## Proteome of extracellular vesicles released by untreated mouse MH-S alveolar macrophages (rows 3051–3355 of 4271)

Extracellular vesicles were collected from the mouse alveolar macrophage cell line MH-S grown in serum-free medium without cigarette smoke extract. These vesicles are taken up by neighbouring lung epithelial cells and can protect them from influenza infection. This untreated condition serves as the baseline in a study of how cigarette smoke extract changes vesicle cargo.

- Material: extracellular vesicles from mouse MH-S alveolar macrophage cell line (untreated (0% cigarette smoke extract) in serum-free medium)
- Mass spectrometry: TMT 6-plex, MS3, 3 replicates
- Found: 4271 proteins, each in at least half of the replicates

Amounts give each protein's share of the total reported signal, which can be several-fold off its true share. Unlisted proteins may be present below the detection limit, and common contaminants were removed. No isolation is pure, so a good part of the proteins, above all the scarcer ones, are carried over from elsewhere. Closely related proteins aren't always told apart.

rank	gene	name	share (ppm)	annotated in
3051	Psmg4	Proteasome assembly chaperone 4	35	
3052	Naa10	N-acetyltransferase ARD1 homolog (S. cerevisiae), isoform CRA_b	35	
3053	Acot11	Acyl-coenzyme A thioesterase 11	35	
3054	Sec61a1	Protein transport protein Sec61 subunit alpha isoform 1	34	endoplasmic reticulum
3055	Nup133	Uncharacterized protein	34	
3056	Emc3	ER membrane protein complex subunit 3	34	endoplasmic reticulum
3057	Actbl2	Beta-actin-like protein 2	34	cytoplasm and cytoskeleton
3058	Cdk5	Cyclin-dependent kinase 5	34	nucleus and cytoplasm
3059	Slirp	RIKEN cDNA 1810035L17, isoform CRA_a	34	
3060	Vamp7	Vesicle-associated membrane protein 7	34	cytoplasmic vesicle and secretory vesicle membrane
3061	Rnf220	E3 ubiquitin-protein ligase Rnf220	34	
3062	Eif2ak2	Interferon-induced, double-stranded RNA-activated protein kinase	34	cytoplasm and nucleus
3063	Ppp2r2d	Serine/threonine-protein phosphatase 2A 55 kDa regulatory subunit B delta isoform	34	cytoplasm
3064	Cacul1	2700078E11Rik protein	34	
3065	Rassf2	Ras association domain-containing protein 2	34	nucleus and cytoplasm
3066	Abitram	Protein Abitram	34	nucleus and cell projection
3067	Acadm	Medium-chain specific acyl-CoA dehydrogenase, mitochondrial	34	mitochondrion
3068	C5ar1	C5a anaphylatoxin chemotactic receptor 1	34	cell membrane and cytoplasmic vesicle
3069	Chek2	Serine/threonine-protein kinase Chk2	34	nucleus and pml body
3070	Ttc4	Uncharacterized protein	34	
3071	Scamp4	Secretory carrier-associated membrane protein	34	
3072	Qtrt1	Queuine tRNA-ribosyltransferase catalytic subunit 1	34	cytoplasm and mitochondrion
3073	Lrrc8d	Uncharacterized protein	34	
3074	Eif4g3	Eukaryotic translation initiation factor 4 gamma 3	34	
3075	Pop1	Processing of precursor 1, ribonuclease P/MRP family, (S. cerevisiae)	34	
3076	Rbm8a	RNA-binding protein 8A	34	
3077	Tpcn1	Uncharacterized protein	34	
3078	Lrrc20	Leucine-rich repeat-containing protein 20	34	
3079	Timp2	Metalloproteinase inhibitor 2	34	
3080	Psmc3ip	Homologous-pairing protein 2 homolog	34	
3081	Tor1aip2	Uncharacterized protein	34	
3082	Atp6ap2	Renin/prorenin receptor	34	
3083	Ddx20	Probable ATP-dependent RNA helicase DDX20	33	cytoplasm and nucleus
3084	Ndufs1	Uncharacterized protein	33	
3085	Fam76a	Protein FAM76A	33	
3086	5730455P16Rik	RIKEN cDNA 5730455P16 gene	33	
3087	Gm20379	Predicted gene, 20379	33	
3088	Hnrnph2	Heterogeneous nuclear ribonucleoprotein H2	33	nucleus and nucleoplasm
3089	Slc7a11	Uncharacterized protein	33	
3090	Abcb1a	ATP-dependent translocase ABCB1	33	cell membrane and apical cell membrane
3091	Chmp1b1	Charged multivesicular body protein 1B1	33	cytoplasm and cytosol
3092	Pak1	Non-specific serine/threonine protein kinase	33	
3093	Kif4	Chromosome-associated kinesin KIF4	33	nucleus and chromosome
3094	Rbmx	RNA-binding motif protein, X chromosome	33	nucleus
3095	Wdr55	WD repeat-containing protein 55	33	nucleus and nucleolus
3096	Map3k4	MEK4b	33	
3097	Gbp9	Guanylate-binding protein 9	33	
3098	Ogfod1	Prolyl 3-hydroxylase OGFOD1	33	
3099	Mlec	Malectin	33	endoplasmic reticulum
3100	Tsc22d4	Uncharacterized protein	33	
3101	Ccz1	Vacuolar fusion protein CCZ1 homolog	33	lysosome
3102	B4galt1	Uncharacterized protein	33	
3103	Pip4p1	Phosphatidylinositol-4,5-bisphosphate 4-phosphatase	33	
3104	Adat2	tRNA-specific adenosine deaminase 2	33	
3105	Pttg1ip	Pituitary tumor-transforming gene 1 protein-interacting protein	33	cell membrane and cytoplasm
3106	Dennd10	DENN domain-containing protein 10	33	late endosome
3107	Pwp1	Periodic tryptophan protein 1 homolog	33	nucleus and nucleolus
3108	Atpif1	ATPase inhibitory factor 1	33	
3109	Csf2rb	Cytokine receptor common subunit beta	33	
3110	Clcc1	Chloride channel CLIC-like 1, isoform CRA_a	33	
3111	Tmem168	Transmembrane protein 168	33	nucleus
3112	Rrs1	Ribosome biogenesis regulatory protein	32	
3113	Napepld	N-acyl-phosphatidylethanolamine-hydrolyzing phospholipase D	32	Golgi and early endosome membrane
3114	Zc3h14	Zinc finger CCCH domain-containing protein 14	32	nucleus
3115	Cand2	Cullin-associated NEDD8-dissociated protein 2	32	nucleus
3116	Maz	Transcription factor Pur-1	32	
3117	Nup54	Nuclear pore complex protein Nup54	32	nucleus and nuclear pore complex
3118	Snx4	Snx4 protein	32	
3119	Cit	Citron Rho-interacting kinase	32	cytoplasm
3120	Wiz	Protein Wiz	32	nucleus
3121	Parn	Uncharacterized protein	32	
3122	Smc1b	Structural maintenance of chromosomes protein 1B	32	nucleus and chromosome
3123	Pdhx	Pyruvate dehydrogenase protein X component, mitochondrial	32	mitochondrion
3124	Qrich1	Glutamine-rich protein 1	32	
3125	Raver1	Ribonucleoprotein PTB-binding 1	32	
3126	Scarb2	Lysosome membrane protein 2	32	lysosome
3127	Dbt	Lipoamide acyltransferase component of branched-chain alpha-keto acid dehydrogenase complex, mitochondrial	32	mitochondrion
3128	Cdkn2aipnl	CDKN2AIP N-terminal-like protein	32	
3129	Scrn2	Secernin-2	32	
3130	Noc4l	Uncharacterized protein	32	
3131	Aacs	Acetoacetyl-CoA synthetase	32	cytoplasm and cytosol
3132	Slbp	MCG16335, isoform CRA_b	32	
3133	Gm5478	Predicted pseudogene 5478	32	
3134	Psme4	Proteasome activator complex subunit 4	32	cytoplasm and cytosol
3135	Hmgn5	High mobility group nucleosome-binding domain-containing protein 5	32	nucleus
3136	Nkiras2	NF-kappa-B inhibitor-interacting Ras-like protein 2	32	cytoplasm
3137	Lrch4	Leucine-rich repeat and calponin homology domain-containing protein 4	32	cell membrane
3138	Pola2	DNA polymerase alpha subunit B	32	
3139	Amacr	Alpha-methylacyl-CoA racemase	32	peroxisome and mitochondrion
3140	Shc1	SHC-transforming protein 1	32	cytoplasm and cell junction
3141	Rsbn1l	MCG120108, isoform CRA_a	32	
3142	Tpmt	Thiopurine S-methyltransferase	31	cytoplasm
3143	9030617O03Rik	D-glutamate cyclase, mitochondrial	31	
3144	Pelo	Protein pelota homolog	31	cytoplasm
3145	Eefsec	Selenocysteine-specific elongation factor	31	
3146	Paox	Peroxisomal N(1)-acetyl-spermine/spermidine oxidase	31	peroxisome and cytoplasm
3147	Ap3s1	Adaptor-related protein complex 3, sigma 1 subunit	31	
3148	Manba	Beta-mannosidase	31	
3149	BC006779	Helicase with zinc finger domain 2	31	
3150	Wdr45	WD repeat domain phosphoinositide-interacting protein 4	31	preautophagosomal structure and cytoplasm
3151	Mphosph10	U3 small nucleolar ribonucleoprotein protein MPP10	31	nucleus and nucleolus
3152	Ube2h	Ubiquitin-conjugating enzyme E2 H	31	
3153	Kctd12b	Potassium channel tetramerisation domain containing 12b, isoform CRA_a	31	
3154	Plekha2	Pleckstrin homology domain-containing family A member 2	31	cytoplasm and cell membrane
3155	Terf2ip	Telomeric repeat-binding factor 2-interacting protein 1	31	nucleus and cytoplasm
3156	Ctdsp1	CTD (Carboxy-terminal domain, RNA polymerase II, polypeptide A) small phosphatase 1	31	
3157	Hyal1	Hyaluronidase-1	31	secreted and lysosome
3158	Spast	Spastin	31	
3159	Exosc1	Exosome complex component CSL4	31	nucleus and nucleolus
3160	Lsm4	U6 snRNA-associated Sm-like protein LSm4	31	nucleus
3161	P4ha2	Procollagen-proline, 2-oxoglutarate 4-dioxygenase (Proline 4-hydroxylase), alpha II polypeptide, isoform CRA_f	31	
3162	Dynlt1	Dynein light chain Tctex-type 1	31	Golgi and cytoplasm
3163	Shfl	Shiftless antiviral inhibitor of ribosomal frameshifting protein homolog	31	cytoplasm and nucleus
3164	Ppp1r21	Protein phosphatase 1 regulatory subunit 21	31	early endosome
3165	Prrc1	Protein PRRC1	31	Golgi and cytoplasm
3166	Cetn2	Centrin-2	31	cytoplasm and cytoskeleton
3167	Pdha1	Pyruvate dehydrogenase E1 component subunit alpha	31	
3168	Nbas	Neuroblastoma-amplified sequence	31	
3169	Ppp1cc	Serine/threonine-protein phosphatase	31	
3170	Serpinb9b	Serine (Or cysteine) peptidase inhibitor, clade B, member 9b	31	
3171	Gatd3	Glutamine amidotransferase-like class 1 domain-containing protein 3, mitochondrial	31	mitochondrion
3172	Ssr3	Signal sequence receptor, gamma, isoform CRA_a	31	
3173	Hprt	Hypoxanthine guanine phosphoribosyl transferase	31	
3174	Pnpo	Pyridoxine-5'-phosphate oxidase	31	
3175	Dimt1	Dimethyladenosine transferase	31	nucleus and nucleoplasm
3176	Dhrs7b	Dehydrogenase/reductase SDR family member 7B	31	
3177	Peak1	Inactive tyrosine-protein kinase PEAK1	31	cytoplasm and cytoskeleton
3178	Timm9	Mitochondrial import inner membrane translocase subunit Tim9	31	mitochondrion
3179	Yju2	Splicing factor YJU2	31	nucleus
3180	Rasa4	Ras GTPase-activating protein 4	31	cytoplasm and cytosol
3181	Cog5	Conserved oligomeric Golgi complex subunit 5	31	cytoplasm and cytosol
3182	Fam98b	Protein FAM98B	31	nucleus and cytoplasm
3183	Usp8	Ubiquitin carboxyl-terminal hydrolase 8	31	
3184	Cpsf4	Cleavage and polyadenylation specific factor 4 isoform 1	31	
3185	Ssu72	RNA polymerase II subunit A C-terminal domain phosphatase SSU72	31	nucleus and cytoplasm
3186	Cpped1	Serine/threonine-protein phosphatase CPPED1	31	cytoplasm
3187	Gm10320	Protein transport protein Sec61 subunit beta	31	
3188	Bop1	Ribosome biogenesis protein BOP1	31	nucleus and nucleolus
3189	Fxyd5	FXYD domain-containing ion transport regulator 5	30	cell membrane and basolateral cell membrane
3190	Arhgap22	Rho GTPase-activating protein 22	30	cytoplasm and nucleus
3191	Fbxl15	F-box/LRR-repeat protein 15	30	cytoplasm
3192	Gtf2a2	Transcription initiation factor IIA subunit 2	30	nucleus
3193	Lgals9	Galectin	30	
3194	Ttyh2	Protein tweety homolog 2	30	cell membrane
3195	Plcl2	Inactive phospholipase C-like protein 2	30	cytoplasm
3196	Pip4k2a	Uncharacterized protein	30	
3197	Stk38l	Serine/threonine-protein kinase 38-like	30	cytoplasm and cytoskeleton
3198	Rabepk	Rab9 effector protein with kelch motifs	30	
3199	Haus7	HAUS augmin-like complex subunit 7	30	cytoplasm and cytoskeleton
3200	Slc39a8	Metal cation symporter ZIP8	30	cell membrane and apical cell membrane
3201	Acot1	Acot1 protein	30	
3202	Tmx3	Protein disulfide-isomerase TMX3	30	endoplasmic reticulum
3203	Sqle	Squalene epoxidase	30	
3204	Spg21	Spastic paraplegia 21 homolog (Human)	30	
3205	Noc2l	Nucleolar complex protein 2 homolog	30	
3206	Nup85	Nuclear pore complex protein Nup85	30	nucleus and nuclear pore complex
3207	Smarcd1	SWI/SNF-related matrix-associated actin-dependent regulator of chromatin subfamily D member 1	30	nucleus
3208	Map4k4	Mitogen-activated protein kinase kinase kinase kinase 4	30	
3209	Nudt14	Uridine diphosphate glucose pyrophosphatase	30	
3210	Sipa1	Signal-induced proliferation-associated protein 1	30	
3211	Ggct	Gamma-glutamylcyclotransferase	30	
3212	Dhdh	Trans-1,2-dihydrobenzene-1,2-diol dehydrogenase	30	
3213	Kcmf1	E3 ubiquitin-protein ligase KCMF1	30	cytoplasm and late endosome
3214	Upf3b	UPF3 regulator of nonsense transcripts homolog B (yeast)	30	
3215	Cog7	Conserved oligomeric Golgi complex subunit 7	30	Golgi
3216	Arhgap9	Rho GTPase-activating protein 9	30	
3217	Otud7b	OTU domain-containing protein 7B	30	cytoplasm and nucleus
3218	Gins1	GINS complex subunit 1 (Psf1 homolog)	29	
3219	Rab3il1	Guanine nucleotide exchange factor for Rab-3A	29	
3220	Ppfia1	Ppfia1 protein	29	
3221	Maea	E3 ubiquitin-protein transferase MAEA	29	cytoplasm and nucleus
3222	Ppp4r1	Uncharacterized protein	29	
3223	Suz12	Polycomb protein Suz12	29	nucleus and chromosome
3224	Echdc1	Ethylmalonyl-CoA decarboxylase	29	cytoplasm and cytosol
3225	Obfc1	CST complex subunit STN1	29	
3226	Arhgef12	Rho guanine nucleotide exchange factor 12	29	cytoplasm and membrane
3227	Clpx	ATP-dependent clpX-like chaperone, mitochondrial	29	mitochondrion
3228	Abcf3	ATP-binding cassette sub-family F member 3	29	
3229	Srxn1	Sulfiredoxin-1	29	cytoplasm
3230	Rchy1	Ring finger and CHY zinc finger domain containing 1	29	
3231	Zfp91	E3 ubiquitin-protein ligase ZFP91	29	nucleus
3232	Arf2	ADP-ribosylation factor 2	29	Golgi
3233	Ascc1	Activating signal cointegrator 1 complex subunit 1	29	nucleus
3234	Gmpr	GMP reductase 1	29	
3235	Kctd3	Kctd3 protein	29	
3236	Itgam	Predicted gene, 49368	29	
3237	Sdf2	Stromal cell-derived factor 2	29	secreted
3238	Bloc1s6	Biogenesis of lysosome-related organelles complex 1 subunit 6	29	cytoplasm and membrane
3239	Sfswap	Splicing factor, suppressor of white-apricot homolog	29	nucleus
3240	Luzp1	Leucine zipper protein 1	29	cytoplasm and cytoskeleton
3241	Bloc1s4	Biogenesis of lysosome-related organelles complex 1 subunit 4	29	cytoplasm
3242	Aurkb	Aurora kinase B	29	nucleus and chromosome
3243	Trim47	E3 ubiquitin-protein ligase TRIM47	29	cytoplasm and nucleus
3244	Utp3	Utp3 protein	29	
3245	Ahctf1	Protein ELYS	29	chromosome and centromere
3246	Filip1l	Filamin A-interacting protein 1-like	29	
3247	Cox6b1	Cytochrome c oxidase subunit 6B1	29	mitochondrion
3248	Adpgk	ADP-dependent glucokinase	29	
3249	Bcas3	Uncharacterized protein	29	
3250	Atp13a3	Polyamine-transporting ATPase 13A3	29	recycling endosome membrane and early endosome membrane
3251	Eed	Polycomb protein EED	29	nucleus and chromosome
3252	Arhgap12	Rho GTPase-activating protein 12	29	
3253	Anks1	Ankyrin repeat and SAM domain containing 1	29	
3254	Cpeb4	Cytoplasmic polyadenylation element-binding protein 4	29	cytoplasm and cell projection
3255	Icosl	Icos ligand	29	
3256	Vipas39	Uncharacterized protein	28	
3257	Dhx38	DEAH (Asp-Glu-Ala-His) box polypeptide 38	28	
3258	Tnfaip2	Uncharacterized protein	28	
3259	Tnfrsf22	Tumor necrosis factor receptor superfamily member 22	28	cell membrane and secreted
3260	Timm10	Mitochondrial import inner membrane translocase subunit Tim10	28	mitochondrion
3261	Mdp1	Magnesium-dependent phosphatase 1	28	
3262	Tmem214	Transmembrane protein 214	28	endoplasmic reticulum
3263	Pvrl2	Ig-like domain-containing protein	28	
3264	Atp6ap1	Uncharacterized protein	28	
3265	Mbd2	Methyl-CpG-binding domain protein 2	28	nucleus and chromosome
3266	Nsdhl	NAD(P)-dependent steroid dehydrogenase-like protein	28	
3267	Casp6	Uncharacterized protein	28	
3268	Cep76	Centrosomal protein of 76 kDa	28	cytoplasm and cytoskeleton
3269	Oasl2	2'-5'-oligoadenylate synthase-like protein 2	28	
3270	Jtb	Uncharacterized protein	28	
3271	Cyb5b	Uncharacterized protein	28	
3272	Fuca2	Plasma alpha-L-fucosidase	28	secreted
3273	Hmga1	MCG120563, isoform CRA_a	28	
3274	Polr2c	DNA-directed RNA polymerase II subunit RPB3	28	nucleus
3275	Rmdn3	Regulator of microtubule dynamics protein 3	28	mitochondrion and cytoplasm
3276	Ythdc2	3'-5' RNA helicase YTHDC2	28	cytoplasm and perinuclear region
3277	Tssc4	U5 small nuclear ribonucleoprotein TSSC4	28	nucleus and cytoplasm
3278	Frg1	FSHD Region Gene 1 protein	28	
3279	Fbxw11	MKIAA0696 protein	28	
3280	Arl8a	ADP-ribosylation factor-like protein 8A	28	late endosome membrane and lysosome
3281	Dus3l	tRNA-dihydrouridine(47) synthase	28	
3282	LOC628360	Cytoplasmic tRNA 2-thiolation protein 2	28	
3283	Ivns1abp	Influenza virus NS1A-binding protein homolog	28	cytoplasm and cytoskeleton
3284	Wdr73	Integrator complex assembly factor WDR73	28	cytoplasm and cytoskeleton
3285	N6amt2	EEF1A lysine methyltransferase 1	28	
3286	Wdr76	WD repeat-containing protein 76	27	
3287	Mgst1	Microsomal glutathione S-transferase 1	27	endoplasmic reticulum and mitochondrion
3288	Fhod1	FH1/FH2 domain-containing protein 1	27	cytoplasm and cytosol
3289	Wdtc1	WD and tetratricopeptide repeats protein 1	27	
3290	Sumo3	SMT3 suppressor of mif two 3 homolog 3 (Yeast), isoform CRA_b	27	
3291	Lyar	Cell growth-regulating nucleolar protein	27	nucleus and nucleolus
3292	Strn4	Striatin-4	27	cytoplasm and membrane
3293	Slc25a4	Uncharacterized protein	27	
3294	Nudt3	Diphosphoinositol polyphosphate phosphohydrolase 1	27	cytoplasm and nucleus
3295	Ciao2b	Cytosolic iron-sulfur assembly component 2B	27	nucleus and cytoplasm
3296	Gstt1	Glutathione S-transferase theta-1	27	cytoplasm and nucleus
3297	Otud4	OTU domain-containing protein 4	27	cytoplasm and nucleus
3298	Slc5a3	Sodium/myo-inositol cotransporter	27	apical cell membrane and basolateral cell membrane
3299	Diexf	Expressed sequence AA408296	27	
3300	Usp45	Ubiquitin carboxyl-terminal hydrolase 45	27	photoreceptor inner segment and cytoplasm
3301	2310067B10Rik	Transmembrane protein 94	27	
3302	Nanp	N-acylneuraminate-9-phosphatase	27	
3303	Rngtt	mRNA-capping enzyme	27	
3304	Epg5	Ectopic P granules protein 5 homolog	27	cytoplasm and perinuclear region
3305	Mtmr1	Phosphatidylinositol-3-phosphate phosphatase MTMR1	27	cell membrane and cytoplasm
3306	Flot2	Flotillin-2	27	cell membrane and membrane
3307	Abcb4	Phosphatidylcholine translocator ABCB4	27	cell membrane and apical cell membrane
3308	Wbp4	WW domain-binding protein 4	27	nucleus
3309	Tnpo2	Transportin-2	27	cytoplasm and nucleus
3310	Ndc1	Nucleoporin NDC1	27	nucleus and nuclear pore complex
3311	Cul4a	Cullin-4A	27	
3312	Trappc2	Trafficking protein particle complex subunit 2	27	cytoplasm and perinuclear region
3313	Snrpf	Small nuclear ribonucleoprotein F	27	cytoplasm and cytosol
3314	Rras2	Ras-related protein R-Ras2	26	cell membrane and Golgi
3315	Abcc5	ATP-binding cassette sub-family C member 5	26	basolateral cell membrane and Golgi
3316	Ctdp1	RNA polymerase II subunit A C-terminal domain phosphatase	26	nucleus and cytoplasm
3317	Aim2	Interferon-inducible protein AIM2	26	cytoplasm and inflammasome
3318	Fahd1	Oxaloacetate tautomerase FAHD1, mitochondrial	26	mitochondrion and cytoplasm
3319	Phf3	PHD finger protein 3	26	
3320	Mmgt1	ER membrane protein complex subunit 5	26	endoplasmic reticulum and Golgi
3321	Polr2m	DNA-directed RNA polymerase II subunit GRINL1A	26	
3322	Tnfaip3	Uncharacterized protein	26	
3323	Mvb12a	Multivesicular body subunit 12A	26	cytoplasm and cytoskeleton
3324	Soat1	Sterol O-acyltransferase 1	26	endoplasmic reticulum
3325	Fgd4	FYVE, RhoGEF and PH domain-containing protein 4	26	cytoplasm and cytoskeleton
3326	4732418C07Rik	EF-hand domain-containing protein	26	
3327	Becn1	Beclin-1	26	cytoplasm and Golgi
3328	Tap2	Antigen peptide transporter 2	26	
3329	Dis3l2	DIS3-like exonuclease 2	26	cytoplasm and p-body
3330	Erlec1	Endoplasmic reticulum lectin 1	26	endoplasmic reticulum
3331	C1qbp	Complement component 1 Q subcomponent-binding protein, mitochondrial	26	
3332	Lsm3	U6 snRNA-associated Sm-like protein LSm3	26	nucleus
3333	Ccdc53	WASH complex subunit 3	26	
3334	Ikbkb	Inhibitor of nuclear factor kappa-B kinase subunit beta	26	cytoplasm and nucleus
3335	Atg2b	Autophagy-related protein 2 homolog B	26	
3336	Wdr18	WD repeat-containing protein 18	26	nucleus and nucleolus
3337	Ube2f	NEDD8-conjugating enzyme UBE2F	26	
3338	Gnl2	Nucleolar GTP-binding protein 2	26	
3339	Akr1b10	Aldo-keto reductase family 1, member B10 (aldose reductase)	26	
3340	Gspt2	Eukaryotic peptide chain release factor GTP-binding subunit ERF3B	26	cytoplasm
3341	Gdf15	Uncharacterized protein	26	
3342	Nsrp1	Nuclear speckle splicing regulatory protein 1	26	nucleus
3343	Polr1b	DNA-directed RNA polymerase I subunit RPA2	26	nucleus and nucleolus
3344	Mfap1b	Microfibrillar-associated protein 1B	26	nucleus
3345	Wdr81	WD repeat-containing protein 81	26	
3346	Grsf1	G-rich sequence factor 1	26	
3347	Rtca	Uncharacterized protein	26	
3348	Lhfpl2	LHFPL tetraspan subfamily member 2 protein	26	membrane
3349	Pla2g15	Lysosomal phospholipase A and acyltransferase	25	secreted and lysosome
3350	Bms1	Bms1-type G domain-containing protein	25	
3351	Ncdn	Neurochondrin	25	cytoplasm and cytosol
3352	Uri1	Unconventional prefoldin RPB5 interactor	25	nucleus and cytoplasm
3353	Elmo2	Engulfment and cell motility protein 2	25	cytoplasm and cytosol
3354	Tmed9	Transmembrane emp24 domain-containing protein 9	25	endoplasmic reticulum and Golgi
3355	Ppie	Peptidyl-prolyl cis-trans isomerase E	25	nucleus